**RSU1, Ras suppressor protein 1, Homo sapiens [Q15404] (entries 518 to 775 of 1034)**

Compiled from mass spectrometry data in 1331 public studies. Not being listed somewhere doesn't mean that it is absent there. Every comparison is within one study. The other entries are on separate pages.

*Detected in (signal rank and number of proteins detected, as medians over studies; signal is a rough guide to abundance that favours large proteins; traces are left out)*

induced hepatocytes [#1900 of 5900 (1 study)]
SK-N-SH cells (Homo sapiens with West Nile virus) [#1400 of 3200 (1 study)]
regulatory T cells [#1400 of 3100 (1 study)]
CFPAC-1 cells [#1100 of 2100 (1 study)]
HCT-15 cells [#1900 of 5900 (2 studies, 1800 to 2000)]
K562 cells [#2000 of 6100 (21 studies, middle half 1500 to 2900)]
CD8+ T cell clones [#1300 of 2800 (1 study)]
memory T cells [#1900 of 5500 (1 study)]
Huh7 xenograft tumor (Homo sapiens with Mus musculus) [#1700 of 4400 (1 study)]
iPSC-derived neural stem cells (Homo sapiens with Dengue virus) [#980 of 1500 (1 study)]
ML-2 cells [#1900 of 5800 (1 study)]
Burkitt lymphoma tumor [#1800 of 4900 (1 study)]
DKFZ-BT66 cells [#1900 of 5700 (1 study)]
tumor interstitial fluid [#1200 of 2200 (1 study)]
olfactory mucosa [#1500 of 3300 (1 study)]
A549-ACE2 cells [#1900 of 5700 (3 studies, 1400 to 2300)]
skeletal muscle fibers [#1200 of 2300 (2 studies, 1200 to 1300)]
EOL-1 cells [#2000 of 5900 (1 study)]
HFE cells [#1100 of 1700 (1 study)]
monocytes (Homo sapiens with Zika virus) [#1400 of 2800 (1 study)]
colorectal adenoma [#1900 of 5200 (2 studies, 1400 to 2300)]
NCH82 cells [#1300 of 2600 (1 study)]
SeAx cells [#1500 of 3500 (1 study)]
naive T cells [#1900 of 5400 (1 study)]
middle temporal gyrus [#1500 of 3200 (1 study)]
sensorimotor cortex [#1500 of 3200 (1 study)]
RD cells [#2300 of 7700 (2 studies, 1300 to 3200)]
KG-1a cells [#2000 of 6000 (1 study)]
SCaBER cells [#1900 of 5400 (1 study)]
bone marrow leukemic blasts [#1200 of 2200 (1 study)]
OVCAR-8 cells [#2000 of 6000 (3 studies, 1300 to 3000)]
SK-N-SH cells (Homo sapiens with Japanese encephalitis virus) [#1500 of 3200 (1 study)]
granulosa cells [#1700 of 4000 (4 studies, 1000 to 2200)]
CD34+ hematopoietic stem/progenitor cells [#2200 of 7000 (1 study)]
IGROV1 cells [#1900 of 5200 (1 study)]
bladder cancer cell lines [#1800 of 4900 (1 study)]
T-REx-293 cells [#2200 of 7100 (2 studies, 2200 to 2300)]
MAST109 cells [#2500 of 8700 (1 study)]
breast cell lines [#1300 of 2300 (1 study)]
HK-2 cells (Homo sapiens with Severe acute respiratory syndrome coronavirus 2) [#1700 of 4300 (1 study)]
RKO cells [#1900 of 5200 (9 studies, middle half 950 to 2200)]
monocytes [#1400 of 2900 (4 studies, 480 to 1600)]
Patu-T cells [#1400 of 2800 (1 study)]
2102Ep cells [#1500 of 3200 (1 study)]
lymph node [#1200 of 2000 (1 study)]
LS174T cells [#1800 of 4700 (2 studies, 1300 to 2300)]
bone marrow reticulocytes [#1100 of 1700 (1 study)]
cytotrophoblast progenitor cells [#1400 of 2900 (1 study)]
myospheres [#1300 of 2500 (1 study)]
neuroepithelial stem cells [#1500 of 3200 (1 study)]
OVSAHO cells [#1900 of 5000 (1 study)]
B cells [#1900 of 4900 (2 studies, 1500 to 2200)]
cultured cancer cells [#2500 of 8300 (1 study)]
NB4 cells [#2100 of 6000 (1 study)]
outer annulus fibrosus [#1000 of 1500 (1 study)]
SiHa cells (Homo sapiens with Human papillomavirus type 16) [#1700 of 3900 (1 study)]
DLD-1 cells [#1800 of 4600 (7 studies, 1000 to 1900)]
blastocyst [#2100 of 5800 (1 study)]
SK-N-SH cells [#1600 of 3300 (1 study)]
cerebral cortex [#2000 of 5500 (4 studies, 1400 to 2600)]
293T cells (Homo sapiens with Severe acute respiratory syndrome coronavirus 2) [#2400 of 7600 (1 study)]
olfactory bulb [#1400 of 2700 (1 study)]
A549 cells (Homo sapiens with Severe acute respiratory syndrome coronavirus 2) [#1700 of 4100 (4 studies, 1600 to 1900)]
NCI-H1568 cells [#2300 of 7200 (1 study)]
293T cells [#2400 of 7600 (1 study)]
NT2-D1 cells [#1900 of 4800 (1 study)]
colon goblet cells [#2300 of 6800 (1 study)]
LM2 cells [#2400 of 7400 (1 study)]
ABC-1 cells [#1600 of 3300 (1 study)]
MEL202 R625G-DEG cells [#2500 of 7900 (1 study)]
LGG275 astrocytoma cells [#2000 of 5300 (1 study)]
iPSC-derived neuronal cells [#2400 of 7600 (1 study)]
iris [#1500 of 2800 (1 study)]
white matter [#2000 of 5200 (2 studies, 1900 to 2100)]
BT-20 cells [#2200 of 6000 (2 studies, 1100 to 3200)]
HCT116 cells [#2100 of 5800 (27 studies, middle half 1700 to 2400)]
KM12L4a cells [#2100 of 5600 (1 study)]
colorectal cancer organoids [#2200 of 6300 (2 studies, 2100 to 2300)]
colon organoids [#2100 of 5400 (2 studies, 1900 to 2300)]
Caki-2 cells [#1600 of 3300 (1 study)]
MCF-7 cells [#2000 of 5000 (25 studies, middle half 1400 to 2100)]
A549-ACE2 cells (Homo sapiens with Severe acute respiratory syndrome coronavirus 2) [#2100 of 5700 (3 studies, 1300 to 2200)]
A549-ACE2 cells (Homo sapiens with Severe acute respiratory syndrome-related coronavirus) [#2100 of 5700 (1 study)]
lymphoblastoid cells [#1700 of 3600 (2 studies, 1600 to 1800)]
HCCLM3 cells [#2200 of 5800 (1 study)]
A375 cells [#2200 of 6000 (12 studies, middle half 1600 to 2800)]
tumor pericytes [#2100 of 5600 (1 study)]
iPSC-derived neurons [#2400 of 6900 (5 studies, 1400 to 3200)]
HepaRG cells [#1300 of 2200 (3 studies, 1300 to 1500)]
brain [#2000 of 5100 (3 studies, 780 to 2300)]
pancreatic stroma [#1300 of 2000 (1 study)]
hepatocytes [#1800 of 3800 (6 studies, 1200 to 2200)]
bronchoalveolar lavage fluid [#1300 of 2000 (3 studies, 410 to 1500)]
prostate cancer cells [#2600 of 8400 (2 studies, 2000 to 3200)]
gastric cancer cell lines [#2500 of 7500 (1 study)]
HPB-ALL cells [#1600 of 3200 (1 study)]
HSB-2 cells [#1700 of 3300 (1 study)]
CD8+ T cells [#1600 of 2900 (1 study)]
H226 cells [#1600 of 3100 (1 study)]
MKN cells [#1400 of 2200 (1 study)]
ECRF24 cells [#1700 of 3300 (1 study)]
Huh7 cells (Homo sapiens with Severe acute respiratory syndrome coronavirus 2) [#2200 of 5900 (2 studies, 1600 to 2900)]
Huh7 cells (Homo sapiens with Dengue virus) [#1200 of 1800 (1 study)]
PLB-985 cells [#2200 of 5900 (1 study)]
CCRF-CEM cells [#1800 of 3600 (1 study)]
CD3+ T cells [#1600 of 3100 (1 study)]
pleura [#2200 of 5500 (1 study)]
medulla oblongata [#1600 of 2900 (1 study)]
endometrium [#1800 of 4000 (1 study)]
ascending colon [#1400 of 2300 (1 study)]
activated CD4+ T cells [#1700 of 3400 (1 study)]
ACHN cells [#1700 of 3400 (1 study)]
THP-1 cells (Homo sapiens with Semliki Forest virus) [#2100 of 4900 (1 study)]
SW480 and SW620 cells [#1800 of 3700 (1 study)]
Huh7 cells (Homo sapiens with Zika virus) [#1300 of 1800 (1 study)]
hepatocyte spheroids [#1700 of 3200 (3 studies, 1300 to 1900)]
neuroblastoma cells [#1800 of 3800 (1 study)]
substantia nigra [#2100 of 5000 (2 studies, 2000 to 2200)]
BT12 cells [#1500 of 2400 (1 study)]
T-ALL cells [#2600 of 7500 (1 study)]
Huh-7 Lunet cells [#1600 of 2700 (1 study)]
Capan-2 cells [#1800 of 3600 (2 studies, 1100 to 2500)]
enteroids [#2400 of 6300 (1 study)]
PANC-1 and stellate cell co-culture [#1400 of 2200 (1 study)]
sputum [#1400 of 2200 (2 studies, 1200 to 1600)]
iPSC-derived cardiac cells [#2500 of 6800 (1 study)]
LN-229 cells [#1600 of 2900 (1 study)]
OVCAR-3 cells [#2800 of 8700 (2 studies, 2300 to 3400)]
exocrine pancreas parenchyma [#1500 of 2500 (1 study)]
cardiac microtissue [#1800 of 3300 (1 study)]
PEER cells [#1800 of 3400 (1 study)]
skin tumor [#2500 of 6500 (1 study)]
GP2d cells [#2400 of 6200 (1 study)]
PSN1 cells [#2900 of 8900 (1 study)]
iPSC-derived podocytes [#1800 of 3400 (1 study)]
A431/CCKBR cells [#1800 of 3500 (1 study)]
frontal cortex [#1900 of 3900 (4 studies, 960 to 2300)]
anterior lens capsule [#2300 of 5500 (1 study)]
SK-N-BE(2) cells (Homo sapiens with Human alphaherpesvirus 3) [#2300 of 5600 (1 study)]
Caco-2 cells [#2100 of 4500 (3 studies, 1700 to 2700)]
embryonic stem cells [#2700 of 7200 (5 studies, 1400 to 4800)]
SCC13 cells [#2100 of 4400 (1 study)]
KCNR cells [#2900 of 8700 (1 study)]
SCC61 cells [#1800 of 3300 (1 study)]
LS1034 cells [#2800 of 7900 (1 study)]
SK-N-BE(2) cells [#2600 of 6600 (2 studies, 2500 to 2700)]
T47D cells [#2400 of 5600 (5 studies, 1400 to 3500)]
HepAD38 cells [#2100 of 4400 (1 study)]
MKN45 cells [#1600 of 2400 (1 study)]
pancreatic cancer cell lines [#1900 of 3500 (1 study)]
induced neurons [#2600 of 6700 (4 studies, 1400 to 4500)]
LUHMES cells [#2200 of 4700 (2 studies, 2100 to 2400)]
colon cancer cells [#2500 of 6100 (1 study)]
SQ20B cells [#1800 of 3200 (1 study)]
patient-derived tumoroids [#2600 of 6600 (1 study)]
PEO1 cells [#2600 of 6300 (1 study)]
Flp-In T-REx 293 cells [#3000 of 8300 (1 study)]
prefrontal cortex [#3000 of 8500 (1 study)]
MOLT-16 cells [#1900 of 3400 (1 study)]
SH-SY5Y cells [#2800 of 7500 (11 studies, middle half 2000 to 3500)]
RERF-LC-KJ cells [#1900 of 3300 (1 study)]
induced regulatory T cells [#1900 of 3500 (1 study)]
Caco-2 cells (Homo sapiens with Severe acute respiratory syndrome coronavirus 2) [#2400 of 5100 (4 studies, 2000 to 2800)]
germinal vesicle oocytes [#2600 of 6000 (1 study)]
temporal cortex [#2300 of 4800 (2 studies, 2200 to 2400)]
HSMM-C3 cells [#2100 of 4100 (1 study)]
amniotic fluid cells [#1700 of 2700 (1 study)]
prostate cancer organoids [#2800 of 7100 (1 study)]
epithelium overlying fibroblastic foci [#1700 of 2500 (1 study)]
iPSC-derived dopaminergic neurons [#3200 of 8800 (1 study)]
thymus [#1900 of 3100 (1 study)]
EBC-1 cells [#2800 of 7100 (1 study)]
NCI-H1975 cells [#3000 of 7900 (1 study)]
iPSC-derived retinal pigment epithelium [#2900 of 7600 (1 study)]
cortical organoids [#2400 of 4900 (3 studies, 2200 to 4200)]
BE(2)-C cells [#2900 of 7400 (1 study)]
NCI-H929 cells [#3100 of 8500 (1 study)]
soleus muscle [#2300 of 4700 (2 studies, 980 to 3700)]
ACH-3P cells [#1700 of 2600 (1 study)]
cerebral organoids [#2800 of 6500 (6 studies, 1800 to 4000)]
premotor cortex [#2100 of 3700 (1 study)]
KARPAS-45 cells [#2000 of 3400 (1 study)]
GSC456 glioblastoma stem cells [#2900 of 7000 (1 study)]
CD8+ CAR-T cells [#2800 of 6400 (1 study)]
urothelial tumor cells [#2100 of 3700 (1 study)]
NCI-H660 cells [#3400 of 9500 (1 study)]
glioblastoma tumor [#2000 of 3100 (1 study)]
OE33 cells [#2600 of 5500 (1 study)]
H1975 cells [#1900 of 3000 (1 study)]
Huh7 cells (Homo sapiens with SARS coronavirus) [#2800 of 6500 (1 study)]
SU.86.86 cells [#3100 of 7900 (1 study)]
tonsil [#2100 of 3600 (2 studies, 1400 to 2800)]
HaCaT cells (Homo sapiens with Human alphaherpesvirus 1) [#2700 of 5800 (1 study)]
acute myeloid leukemia cells [#2300 of 4300 (1 study)]
jejunal enteroids [#2900 of 6700 (1 study)]
iPSC-derived midbrain progenitor cells [#2900 of 6700 (1 study)]
urothelial tumoroids [#2200 of 3800 (1 study)]
CD4+ CAR-T cells [#2600 of 5100 (1 study)]
92-1 cells [#2000 of 2900 (1 study)]
22Rv1 cells [#2700 of 5600 (6 studies, 670 to 3600)]
HPAF-II cells [#2500 of 4900 (1 study)]
OCI-Ly1 cells [#3300 of 7900 (1 study)]
SK-MEL-147 cells [#3300 of 8000 (1 study)]
KYSE-270 cells [#3400 of 8300 (1 study)]
HL-60 cells [#2800 of 5700 (3 studies, 1600 to 4000)]
differentiated neurons [#2100 of 3200 (1 study)]
perirhinal cortex [#2600 of 4900 (1 study)]
AC16 cells (Homo sapiens with Severe acute respiratory syndrome coronavirus 2) [#2500 of 4400 (1 study)]
HBEC3-KT cells [#2600 of 4600 (1 study)]
kidney tubules [#2700 of 5000 (1 study)]
diffuse intrinsic pontine glioma cells [#2300 of 3800 (1 study)]
cerebellum [#2300 of 3800 (3 studies, 1800 to 2700)]
H9 embryonic stem cells [#2600 of 4600 (1 study)]
stem cell-derived cerebral organoids [#2900 of 5600 (1 study)]
SW48 cells [#2300 of 3400 (1 study)]
patient-derived glioblastoma cells [#2500 of 4100 (1 study)]
COR-L24 cells [#3600 of 8500 (1 study)]
MCF7-TR cells [#2200 of 3100 (1 study)]
AMO-1 cells [#2800 of 5300 (1 study)]
double-positive cells [#3000 of 5800 (1 study)]
parietal cortex [#2400 of 3700 (1 study)]
UPMD2 cells [#2200 of 3200 (1 study)]
SK-BR-3 cells [#3000 of 5700 (2 studies, 1900 to 4000)]
3D bone model [#2300 of 3300 (1 study)]
Ewing sarcoma cells [#3400 of 7300 (1 study)]
N/TERT-1 keratinocytes [#3300 of 6900 (1 study)]
entorhinal cortex [#2800 of 4800 (1 study)]
451Lu cells [#2500 of 4000 (1 study)]
sperm [#3400 of 6800 (2 studies, 2700 to 4100)]
RC-K8 cells [#3600 of 7800 (1 study)]
TT cells [#3700 of 8100 (1 study)]
dentate gyrus [#2900 of 4900 (1 study)]
metastatic pancreatic ductal adenocarcinoma tumor [#3500 of 7000 (1 study)]
hESC-derived organoids [#3500 of 7200 (1 study)]
neurons [#3200 of 5800 (1 study)]
RH36 cells [#2700 of 4300 (1 study)]
Huh7 cells (Homo sapiens with MERS coronavirus) [#3500 of 6900 (1 study)]
iPSC-derived neural cells [#3900 of 8300 (1 study)]
hippocampus [#2800 of 4200 (3 studies, 2500 to 2800)]
CA1 region of hippocampus [#3100 of 5300 (1 study)]
brain organoids (Homo sapiens with Oropouche virus) [#3100 of 5200 (1 study)]
JJN-3 cells [#4000 of 8400 (1 study)]
PNT1A cells [#3200 of 5300 (1 study)]
KBM-7 cells [#3900 of 7500 (1 study)]
BLM cells [#3900 of 7700 (1 study)]
nasal epithelium ALI culture [#2900 of 4300 (1 study)]
nasal epithelium ALI culture (Homo sapiens with Severe acute respiratory syndrome coronavirus 2) [#3000 of 4300 (1 study)]
LM3 cells [#3300 of 5300 (1 study)]
jejunal enterocytes [#3800 of 6200 (1 study)]
D283 Med cells [#4800 of 9600 (1 study)]
cultured adipocytes [#3800 of 6000 (1 study)]
VCaP cells [#4400 of 7100 (1 study)]
MD55A3 cells [#4800 of 7700 (1 study)]
mammary xenograft tumor (Homo sapiens with Mus musculus) [#5600 of 8100 (1 study)]

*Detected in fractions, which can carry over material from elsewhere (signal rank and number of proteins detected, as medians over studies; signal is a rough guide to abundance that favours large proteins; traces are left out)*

leukocyte- and platelet-rich fibrin, culture medium [#56 of 900 (1 study)]
platelets, secretome [#95 of 1900 (1 study)]
platelets, extracellular vesicles [#53 of 570 (2 studies, 45 to 61)]
cerebral cortex, microvessels [#280 of 6100 (1 study)]